YWHAE (14-3-3 protein epsilon), Gallus gallus

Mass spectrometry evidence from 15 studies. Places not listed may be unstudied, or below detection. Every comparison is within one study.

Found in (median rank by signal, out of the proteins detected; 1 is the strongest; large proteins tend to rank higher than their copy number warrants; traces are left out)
brain	no. 28 of 6300 (1 study)
midbrain	no. 35 of 5800 (1 study)
DT40 cells	no. 52 of 5100 (2 studies, 38 to 65)
DF-1 cells (Gallus gallus with Infectious bursal disease virus)	no. 42 of 2900 (1 study)
skeletal muscle	no. 28 of 1000 (1 study)
DF-1 cells	no. 48 of 2800 (1 study)
embryonic fibroblasts	no. 57 of 2300 (1 study)
liver	no. 95 of 3300 (2 studies, 75 to 120)
upper beak epithelium	no. 98 of 1500 (1 study)
egg tooth	no. 97 of 1400 (1 study)
breast muscle	no. 140 of 840 (2 studies, 110 to 160)
bursa of Fabricius (Gallus gallus with Reticuloendotheliosis virus)	no. 840 of 5600 (1 study)
blood plasma	no. 380 of 660 (1 study)

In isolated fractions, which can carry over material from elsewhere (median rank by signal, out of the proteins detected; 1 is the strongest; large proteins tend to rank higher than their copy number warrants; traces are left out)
pectoralis major muscle, sarcoplasmic reticulum	no. 220 of 1700 (1 study)
DT40 cells, chromatin	no. 1100 of 4200 (1 study)

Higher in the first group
chondrogenic micromass cultures from chicken embryonic limb bud chondroprogenitor cells | day 15 vs day 1 of chondrogenic culture | 3.5× (n=3)
chondrogenic micromass cultures from chicken embryonic limb bud chondroprogenitor cells | day 6 vs day 1 of chondrogenic culture | 2× (n=3)

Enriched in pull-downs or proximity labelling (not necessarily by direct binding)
pull-downs of centriolar satellites from sucrose gradient fractions of chicken DT40 cells expressing PCM1-GFP | anti-GFP pull-down of PCM1-GFP vs IgG control pull-down | 11× (n=5)
pull-downs of centriolar satellites from sucrose gradient fractions of chicken CEP152 knockout DT40 cells expressing PCM1-GFP | anti-GFP pull-down of PCM1-GFP vs IgG control pull-down, in CEP152 knockout cells | 12× (n=3)